CKLF-like MARVEL transmembrane domain-containing protein 5 (CMTM5), Homo sapiens

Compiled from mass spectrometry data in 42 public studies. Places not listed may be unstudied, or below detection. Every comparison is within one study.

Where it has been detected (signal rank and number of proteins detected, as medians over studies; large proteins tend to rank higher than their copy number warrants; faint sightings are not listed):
- platelets; no. 460 of 3300 (6 studies, 150 to 830)
- blood platelets; no. 530 of 2600 (4 studies, 430 to 740)
- blood; no. 830 of 3400 (1 study)
- peripheral blood mononuclear cells; no. 1300 of 6500 (2 studies, 340 to 2200)
- substantia nigra; no. 1100 of 4800 (3 studies, 610 to 1800)
- brainstem; no. 1000 of 4000 (1 study)
- thrombus; no. 860 of 2300 (1 study)
- white matter; no. 1300 of 3100 (4 studies, 560 to 1600)
- MEG-01 cells; no. 2500 of 7300 (2 studies, 1600 to 3400)
- trigeminal ganglion; no. 1400 of 2300 (1 study)
- HEL92.1.7 cells; no. 2300 of 5800 (1 study)
- cerebral cortex; no. 2300 of 5600 (3 studies, 1900 to 3200)
- SET-2 cells; no. 2600 of 5900 (1 study)
- premotor cortex; no. 2300 of 3700 (1 study)
- monocytes; no. 2100 of 3000 (1 study)
- CD34+ bone marrow cells; no. 2500 of 4100 (1 study)
- temporal cortex; no. 3000 of 5300 (1 study)
- occipital artery; no. 2700 of 4200 (1 study)
- perirhinal cortex; no. 3100 of 4900 (1 study)
- hippocampus; no. 3300 of 5300 (1 study)
- brain; no. 3500 of 5100 (1 study)
- UT-7 cells; no. 4000 of 5900 (1 study)
- prefrontal cortex; no. 5500 of 8500 (1 study)

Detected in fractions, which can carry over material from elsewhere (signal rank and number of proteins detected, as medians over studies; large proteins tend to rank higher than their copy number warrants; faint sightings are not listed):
- brain white matter, myelin; no. 430 of 4600 (1 study)
- spinal cord, synaptoneurosomes; no. 1000 of 5500 (1 study)

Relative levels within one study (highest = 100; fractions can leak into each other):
- HEL92.1.7 cells 100, SET-2 cells 84, UT-7 cells 27

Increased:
- tissue-engineered human veins | reconditioning with whole blood vs decellularized | 7.2-fold (n=15)

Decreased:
- early-stage non-small cell lung cancer tumours | large cell carcinoma vs adenocarcinoma | 1.4-fold (n=22)
- laser-microdissected formalin-fixed post-mortem human brain tissue | MS chronic inactive lesion vs control white matter | quantified only in control white matter (n=3)

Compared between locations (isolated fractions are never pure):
- Homo sapiens | primary adipocytes vs stromal vascular fraction | 12-fold lower (n=7)
- extracellular vesicles isolated by density gradient from postmortem brain tissue of individuals with Alzheimer's disease | density fraction 4 (endo-lysosomal-enriched EVs) vs fraction 1 (plasma membrane-enriched EVs) | 1.9-fold higher (n=8)
- Homo sapiens white matter | purified myelin vs white matter homogenate | 2.3-fold higher (n=2)